== Drosophila melanogaster Gba1a – Glucosylceramidase ==

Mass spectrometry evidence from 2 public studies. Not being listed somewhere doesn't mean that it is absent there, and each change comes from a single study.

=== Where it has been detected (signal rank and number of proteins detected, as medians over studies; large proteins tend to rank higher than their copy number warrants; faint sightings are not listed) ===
larva | rank 1300 of 5100 (2 studies, 1100 to 1400)
prepupa | rank 2900 of 6900 (1 study)

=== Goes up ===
whole third instar Drosophila melanogaster larvae | heterozygous dilp1 mutation vs mtDNA mutator alone | 2.5× (n=4)
whole third instar Drosophila melanogaster larvae | heterozygous tim14 mutation vs mtDNA mutator alone | 4.8× (n=4)

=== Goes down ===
Drosophila melanogaster prepupae | Lsp2 knockdown vs control | 1.9× (n=6)